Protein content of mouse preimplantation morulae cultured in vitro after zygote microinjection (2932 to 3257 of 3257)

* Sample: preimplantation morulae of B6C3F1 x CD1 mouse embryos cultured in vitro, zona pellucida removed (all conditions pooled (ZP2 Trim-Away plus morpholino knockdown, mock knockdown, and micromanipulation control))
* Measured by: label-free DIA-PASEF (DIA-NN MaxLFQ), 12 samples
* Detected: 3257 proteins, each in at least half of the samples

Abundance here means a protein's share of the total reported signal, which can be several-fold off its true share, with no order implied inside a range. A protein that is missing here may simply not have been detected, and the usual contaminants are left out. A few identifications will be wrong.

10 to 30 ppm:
gene_name	name
Abcb9	ABC-type oligopeptide transporter ABCB9
Abhd6	Monoacylglycerol lipase ABHD6
Acadvl	Very long-chain specific acyl-CoA dehydrogenase, mitochondrial
Acin1	Apoptotic chromatin condensation inducer in the nucleus
Acot3	Acyl-coenzyme A thioesterase 3
Actn3	Alpha-actinin-3
Aida	Axin interactor, dorsalization-associated protein
Aldh1l1	Cytosolic 10-formyltetrahydrofolate dehydrogenase
Alyref	THO complex subunit 4
Apaf1	Apoptotic protease-activating factor 1
Atg13	Autophagy-related protein 13
Atxn2	Ataxin-2
Bbln	Bublin coiled-coil protein
Bcl10	B-cell lymphoma/leukemia 10
Bloc1s1	Biogenesis of lysosome-related organelles complex 1 subunit 1
Borcs7	BLOC-1-related complex subunit 7
Bst2	Bone marrow stromal antigen 2
Bud31	Protein BUD31 homolog
C1galt1	Glycoprotein-N-acetylgalactosamine 3-beta-galactosyltransferase 1
Cc2d1b	Coiled-coil and C2 domain-containing protein 1B
Cdk5rap3	CDK5 regulatory subunit-associated protein 3
Chek1	Serine/threonine-protein kinase Chk1
Ckap4	Cytoskeleton-associated protein 4
Cnot8	CCR4-NOT transcription complex subunit 8
Cobll1	Cordon-bleu protein-like 1
Commd9	COMM domain-containing protein 9
Csk	Tyrosine-protein kinase CSK
Ctnnbl1	Beta-catenin-like protein 1
Custos	Protein CUSTOS
Dck	Deoxycytidine kinase
Dctn4	Dynactin subunit 4
Dennd11	DENN domain-containing protein 11
Dhps	Deoxyhypusine synthase
Dnajc17	DnaJ homolog subfamily C member 17
Drap1	Dr1-associated corepressor
Dtd2	D-aminoacyl-tRNA deacylase 2
Eci2	Enoyl-CoA delta isomerase 2
Ehd3	EH domain-containing protein 3
Eif5b	Eukaryotic translation initiation factor 5B
Emg1	Ribosomal RNA small subunit methyltransferase NEP1
Epb41l3	Band 4.1-like protein 3
Epn1	Epsin-1
Erlec1	Endoplasmic reticulum lectin 1
Far1	Fatty acyl-CoA reductase 1
Fhip1a	FHF complex subunit HOOK-interacting protein 1A
Fkbp8	Peptidyl-prolyl cis-trans isomerase FKBP8
Flad1	FAD synthase
Flii	Protein flightless-1 homolog
Fut8	Alpha-(1,6)-fucosyltransferase
Galk2	N-acetylgalactosamine kinase
Gar1	H/ACA ribonucleoprotein complex subunit 1
Gk5	Glycerol kinase 5
Glipr2	Golgi-associated plant pathogenesis-related protein 1
Gm9	Predicted gene 9
Gmppa	Mannose-1-phosphate guanylyltransferase regulatory subunit alpha
Golm2	Protein GOLM2
Gphn	Gephyrin
Gpr107	Protein GPR107
Gpx3	Glutathione peroxidase 3
Gskip	GSK3B-interacting protein
Hacd3	Very-long-chain (3R)-3-hydroxyacyl-CoA dehydratase 3
Haus1	HAUS augmin-like complex subunit 1
Heatr3	HEAT repeat-containing protein 3
Hsd17b8	(3R)-3-hydroxyacyl-CoA dehydrogenase
Hspa12a	Heat shock 70 kDa protein 12A
IntS13	Integrator complex subunit 13
Kat7	Histone acetyltransferase KAT7
Kif14	Kinesin-like protein KIF14
Kif5b	Kinesin-1 heavy chain
Kyat1	Kynurenine--oxoglutarate transaminase 1
Lamb1	Laminin subunit beta-1
Lgmn	Legumain
Lin28a	Protein lin-28 homolog A
Lmtk2	Serine/threonine-protein kinase LMTK2
Lsm14a	Protein LSM14 homolog A
Lsr	Lipolysis-stimulated lipoprotein receptor
Lta4h	Leukotriene A-4 hydrolase
Marcks	Myristoylated alanine-rich C-kinase substrate
Mastl	Serine/threonine-protein kinase greatwall
Med15	Mediator of RNA polymerase II transcription subunit 15
Med21	Mediator of RNA polymerase II transcription subunit 21
Mfsd1	Lysosomal dipeptide transporter MFSD1
Mmut	Methylmalonyl-CoA mutase, mitochondrial
Mpdu1	Mannose-P-dolichol utilization defect 1 protein
Mri1	Methylthioribose-1-phosphate isomerase
Mrpl1	Large ribosomal subunit protein uL1m
Mrpl54	Large ribosomal subunit protein mL54
Mrps31	Small ribosomal subunit protein mS31
Mrps7	Small ribosomal subunit protein uS7m
Msh6	DNA mismatch repair protein Msh6
Mtco1	Cytochrome c oxidase subunit 1
Mtfr1l	Mitochondrial fission regulator 1-like
Mtfr2	Mitochondrial fission regulator 2
Mthfd2	Bifunctional methylenetetrahydrofolate dehydrogenase/cyclohydrolase, mitochondrial
Myh10	Myosin-10
Myo1c	Unconventional myosin-Ic
Naa20	N-alpha-acetyltransferase 20
Naa35	N-alpha-acetyltransferase 35, NatC auxiliary subunit
Naprt	Nicotinate phosphoribosyltransferase
Nck2	Cytoplasmic protein NCK2
Ncoa4	Nuclear receptor coactivator 4
Nectin2	Nectin-2
Ngrn	Neugrin
Nid1	Nidogen-1
Noct	Nocturnin
Nptn	Neuroplastin
Ocm	Oncomodulin
Osbpl11	Oxysterol-binding protein-related protein 11
Otub2	Ubiquitin thioesterase OTUB2
Pabpc1l	Polyadenylate-binding protein 1-like
Pacsin3	Protein kinase C and casein kinase II substrate protein 3
Pak1ip1	p21-activated protein kinase-interacting protein 1
Pals2	Protein PALS2
Pan3	PAN2-PAN3 deadenylation complex subunit Pan3
Pdcd11	Protein RRP5 homolog
Pdha2	Pyruvate dehydrogenase E1 component subunit alpha, testis-specific form, mitochondrial
Pex11b	Peroxisomal membrane protein 11B
Pfkfb2	6-phosphofructo-2-kinase/fructose-2,6-bisphosphatase 2
Pigs	GPI-anchor transamidase component PIGS
Pim1	Serine/threonine-protein kinase pim-1
Pkp3	Plakophilin-3
Plat	Tissue-type plasminogen activator
Plekha5	Pleckstrin homology domain containing, family A member 5
Polr1a	DNA-directed RNA polymerase I subunit RPA1
Polr2m	Polymerase (RNA) II (DNA directed) polypeptide M
Polr3f	DNA-directed RNA polymerase III subunit RPC6
Ppil2	RING-type E3 ubiquitin-protein ligase PPIL2
Ppl	Periplakin
Ppp2r5e	Serine/threonine-protein phosphatase 2A 56 kDa regulatory subunit epsilon isoform
Ppwd1	Peptidylprolyl isomerase domain and WD repeat-containing protein 1
Prkrip1	PRKR-interacting protein 1
Prmt3	Protein arginine N-methyltransferase 3
Ptcd3	Small ribosomal subunit protein mS39
Rab3ip	Rab-3A-interacting protein
Rai14	Ankycorbin
Rbbp5	Retinoblastoma-binding protein 5
Rbm10	RNA-binding protein 10
Rbms2	RNA-binding motif, single-stranded-interacting protein 2
Retreg3	Reticulophagy regulator 3
Rheb	GTP-binding protein Rheb
Rif1	Telomere-associated protein RIF1
Rnaseh2c	Ribonuclease H2 subunit C
RO60	RNA-binding protein Ro60
Rpl21	Large ribosomal subunit protein eL21
Rps6ka3	Ribosomal protein S6 kinase alpha-3
S2bpcox16	Cytochrome c oxidase assembly protein COX16 homolog, mitochondrial
Sapcd2	Suppressor APC domain-containing protein 2
Sec62	Translocation protein SEC62
Shroom2	Protein Shroom2
Slbp	Histone RNA hairpin-binding protein
Slc25a11	Mitochondrial 2-oxoglutarate/malate carrier protein
Slc5a11	Sodium/myo-inositol cotransporter 2
Slc7a5	Large neutral amino acids transporter small subunit 1
Smc2	Structural maintenance of chromosomes protein 2
Smim10l3	Small integral membrane protein 10-like protein 3
Snrpb2	U2 small nuclear ribonucleoprotein B''
Snx18	Sorting nexin-18
Spast	Spastin
Srp54	Signal recognition particle subunit SRP54
Stx4	Syntaxin-4
Stx5	Syntaxin-5
Stxbp1	Syntaxin-binding protein 1
Supt6h	Transcription elongation factor SPT6
Taf8	Transcription initiation factor TFIID subunit 8
Tbx3	T-box transcription factor TBX3
Tcl1b2	Protein TCL1B2
Tcof1	Treacle protein
Tex264	Testis-expressed protein 264 homolog
Tfcp2	Alpha-globin transcription factor CP2
Thrap3	Thyroid hormone receptor-associated protein 3
Tk1	Thymidine kinase, cytosolic
Tktl2	transketolase
Tle4	Transducin-like enhancer protein 4
Tln1	Talin-1
Tmem63b	Mechanosensitive cation channel TMEM63B
Tmx1	Thioredoxin-related transmembrane protein 1
Tmx3	Protein disulfide-isomerase TMX3
Top1	DNA topoisomerase 1
Tor1b	Torsin-1B
Trmt61a	tRNA (adenine(58)-N(1))-methyltransferase catalytic subunit TRMT61A
Ttc27	Tetratricopeptide repeat protein 27
Utp15	U3 small nucleolar RNA-associated protein 15 homolog
Vcpkmt	Protein N-lysine methyltransferase METTL21D
Vps11	Vacuolar protein sorting-associated protein 11 homolog
Vps37b	Vacuolar protein sorting-associated protein 37B
Vti1b	Vesicle transport through interaction with t-SNAREs homolog 1B
Wac	WW domain-containing adapter protein with coiled-coil
Wasl	Actin nucleation-promoting factor WASL
Wdfy1	WD repeat and FYVE domain-containing protein 1
Wdhd1	WD repeat and HMG-box DNA-binding protein 1
Wdr37	WD repeat-containing protein 37
Wdr4	tRNA (guanine-N(7)-)-methyltransferase non-catalytic subunit WDR4
Wdsub1	WD repeat, SAM and U-box domain-containing protein 1
Yars2	Tyrosine--tRNA ligase, mitochondrial
Ythdf1	YTH domain-containing family protein 1
Yy1	Transcriptional repressor protein YY1
Zc3h18	Zinc finger CCCH domain-containing protein 18
Zc3h6	Zinc finger CCCH domain-containing protein 6
Znf830	Zinc finger protein 830
Zyx	Zyxin

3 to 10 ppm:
gene	description
Actr1b	Beta-centractin
Agps	Alkyldihydroxyacetonephosphate synthase, peroxisomal
Aldh3a2	Aldehyde dehydrogenase family 3 member A2
Amot	Angiomotin
Amotl2	Angiomotin-like protein 2
Arhgap12	Rho GTPase-activating protein 12
Armc8	Armadillo repeat-containing protein 8
Bclaf1	Bcl-2-associated transcription factor 1
Bod1l	Biorientation of chromosomes in cell division protein 1-like 1
Brd4	Bromodomain-containing protein 4
Caap1	Caspase activity and apoptosis inhibitor 1
Ccar1	Cell division cycle and apoptosis regulator protein 1
Cdc16	Cell division cycle protein 16 homolog
Chaf1b	Chromatin assembly factor 1 subunit B
Chmp2a	Charged multivesicular body protein 2a
Cnot11	CCR4-NOT transcription complex subunit 11
Cog4	Conserved oligomeric Golgi complex subunit 4
Cog6	Conserved oligomeric Golgi complex subunit 6
Commd10	COMM domain-containing protein 10
Coq6	Ubiquinone biosynthesis monooxygenase COQ6, mitochondrial
Cpsf4	Cleavage and polyadenylation specificity factor subunit 4
Ctdp1	RNA polymerase II subunit A C-terminal domain phosphatase
Dcaf1	DDB1- and CUL4-associated factor 1
Dcxr	L-xylulose reductase
Dmxl2	DmX-like protein 2
Dop1b	Protein DOP1B
Dph5	Diphthine methyl ester synthase
Dpysl2	Dihydropyrimidinase-related protein 2
E2f4	Transcription factor E2F4
Ebna1bp2	Probable rRNA-processing protein EBP2
Eif4enif1	Eukaryotic translation initiation factor 4E transporter
Eml4	Echinoderm microtubule-associated protein-like 4
Epb41l5	Band 4.1-like protein 5
Erich5	Glutamate-rich protein 5
Erlin1	Erlin-1
Ero1b	ERO1-like protein beta
Esf1	ESF1 homolog
Exoc1	Exocyst complex component 1
Exosc5	Exosome complex component RRP46
Fam210a	Protein FAM210A
Fars2	Phenylalanine--tRNA ligase, mitochondrial
Fbxw17	F-box and WD-40 domain protein 17
Ftsj3	pre-rRNA 2'-O-ribose RNA methyltransferase FTSJ3
Fyco1	FYVE and coiled-coil domain-containing protein 1
Gcnt4	Beta-1,3-galactosyl-O-glycosyl-glycoprotein beta-1,6-N-acetylglucosaminyltransferase 4
Gna13	Guanine nucleotide-binding protein subunit alpha-13
Gstz1	Maleylacetoacetate isomerase
Gtf2f1	General transcription factor IIF subunit 1
Haus8	HAUS augmin-like complex subunit 8
Hcfc1	Host cell factor 1
Hmgn2	Non-histone chromosomal protein HMG-17
Ift20	Intraflagellar transport protein 20 homolog
Igf2bp3	Insulin-like growth factor 2 mRNA-binding protein 3
Isca2	Iron-sulfur cluster assembly 2 homolog, mitochondrial
Itch	E3 ubiquitin-protein ligase Itchy
Itm2b	Integral membrane protein 2B
Kbtbd4	Kelch repeat and BTB domain-containing protein 4
Kctd20	BTB/POZ domain-containing protein KCTD20
Kdm1b	Lysine-specific histone demethylase 1B
Kiaa2013	Uncharacterized protein KIAA2013
Kif2a	Kinesin-like protein KIF2A
Lnpep	Leucyl-cystinyl aminopeptidase
Lpcat1	Lysophosphatidylcholine acyltransferase 1
Macf1	Microtubule-actin cross-linking factor 1, isoforms 1/2/3/4
Man1b1	Endoplasmic reticulum mannosyl-oligosaccharide 1,2-alpha-mannosidase
Mpp1	55 kDa erythrocyte membrane protein
Mpzl2	Myelin protein zero-like protein 2
Mrps10	Small ribosomal subunit protein uS10m
Naa11	N-alpha-acetyltransferase 11
Naa16	N-alpha-acetyltransferase 16, NatA auxiliary subunit
Ncoa3	Nuclear receptor coactivator 3
Nfatc2ip	NFATC2-interacting protein
Nsdhl	Sterol-4-alpha-carboxylate 3-dehydrogenase, decarboxylating
Nubp2	Cytosolic Fe-S cluster assembly factor NUBP2
Nuf2	Kinetochore protein Nuf2
Nup153	Nuclear pore complex protein Nup153
Obox1/Obox2	Oocyte-specific homeobox protein 1
Pals1	Protein PALS1
Papola	Poly(A) polymerase alpha
Pdrg1	p53 and DNA damage-regulated protein 1
Plrg1	Pleiotropic regulator 1
Pmvk	Phosphomevalonate kinase
Poldip3	Polymerase delta-interacting protein 3
Ppox	Protoporphyrinogen oxidase
Ppp6r1	Serine/threonine-protein phosphatase 6 regulatory subunit 1
Psmg4	Proteasome assembly chaperone 4
Pttg1	Securin
Q9D7E4	UPF0449 protein C19orf25 homolog
Rap2c	Ras-related protein Rap-2c
Rbm19	Probable RNA-binding protein 19
Rbsn	Rabenosyn-5
Rnf170	E3 ubiquitin-protein ligase RNF170
Rnf213	E3 ubiquitin-protein ligase RNF213
Rpp40	Ribonuclease P protein subunit p40
Rrn3	RNA polymerase I-specific transcription initiation factor RRN3
Sec24b	SEC24 homolog B, COPII coat complex component
Skic3	Superkiller complex protein 3
Skp2	S-phase kinase-associated protein 2
Smc1a	Structural maintenance of chromosomes protein 1A
Snapin	SNARE-associated protein Snapin
Spart	Spartin
Srp19	Signal recognition particle 19 kDa protein
Srp72	Signal recognition particle subunit SRP72
Stk3	Serine/threonine-protein kinase 3
Stx17	Syntaxin-17
Synj1	Synaptojanin-1
Taf5	Transcription initiation factor TFIID subunit 5
Tcirg1	V-type proton ATPase subunit a
Tpm2	Tropomyosin beta chain
Tprn	Taperin
Trappc6b	Trafficking protein particle complex subunit 6B
Trim24	Transcription intermediary factor 1-alpha
Trim36	E3 ubiquitin-protein ligase Trim36
Trip10	Cdc42-interacting protein 4
Ttk	Dual specificity protein kinase TTK
Txnrd2	Thioredoxin reductase 2, mitochondrial
Vasp	Vasodilator-stimulated phosphoprotein
Vwa8	von Willebrand factor A domain-containing protein 8
Wasf2	Actin-binding protein WASF2
Washc4	WASH complex subunit 4
Washc5	WASH complex subunit 5
Wdr53	WD repeat-containing protein 53
Wdr91	WD repeat-containing protein 91
Ylpm1	YLP motif-containing protein 1

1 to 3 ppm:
gene	protein_name
Ckap2	Cytoskeleton-associated protein 2
Pou2f1	POU domain, class 2, transcription factor 1